# Toxoplasma gondii TGGT1_211680 – Protein disulfide-isomerase

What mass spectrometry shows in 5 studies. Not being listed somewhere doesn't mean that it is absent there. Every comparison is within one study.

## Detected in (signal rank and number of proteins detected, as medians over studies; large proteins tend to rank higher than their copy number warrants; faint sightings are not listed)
tachyzoites [#8 of 4400 (3 studies, 7 to 9)]
cultured cells [#11 of 2600 (1 study)]

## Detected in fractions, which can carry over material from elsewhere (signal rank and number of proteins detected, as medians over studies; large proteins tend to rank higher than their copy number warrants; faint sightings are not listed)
tachyzoites, vesicle-depleted supernatant [#7 of 510 (1 study)]
tachyzoites, secreted proteins [#23 of 610 (1 study)]